Title: Rattus norvegicus Lpcat4 – Lysophosphatidylcholine acyltransferase 4

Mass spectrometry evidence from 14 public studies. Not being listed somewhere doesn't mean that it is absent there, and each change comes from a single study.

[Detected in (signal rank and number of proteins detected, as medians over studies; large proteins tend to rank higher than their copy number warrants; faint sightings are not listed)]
• INS-1E cells; #1700 of 10000 (1 study)
• cerebellum molecular layer; #1600 of 5100 (1 study)
• cerebellar white matter; #1800 of 4900 (1 study)
• frontal cortex; #2600 of 5800 (2 studies, 1900 to 3200)
• brain; #3100 of 5700 (2 studies, 1600 to 4500)
• hippocampus; #3400 of 6800 (4 studies, 3000 to 3800)
• nucleus accumbens; #3400 of 5900 (2 studies, 2900 to 3900)
• neurointermediate lobe of pituitary; #4100 of 7800 (1 study)
• cultured neuronal cells; #3800 of 6300 (1 study)

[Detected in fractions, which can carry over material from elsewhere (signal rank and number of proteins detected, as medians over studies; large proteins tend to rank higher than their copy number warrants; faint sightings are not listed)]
• INS-1E cells, membranes; #710 of 9300 (1 study)
• frontal cortex, synaptosomes; #1600 of 6700 (1 study)

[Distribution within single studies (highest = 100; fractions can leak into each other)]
• fractions of INS-1E cells: membranes 100, whole 35, nucleus 15, cytoplasm 2

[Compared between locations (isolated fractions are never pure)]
• Rattus norvegicus INS-1E cells | cytoplasm vs total lysate | 32x lower (n=3)
• Rattus norvegicus INS-1E cells | membrane fraction vs total lysate | 2.3x higher (n=3)
• Rattus norvegicus INS-1E cells | nucleus vs total lysate | 2.4x lower (n=3)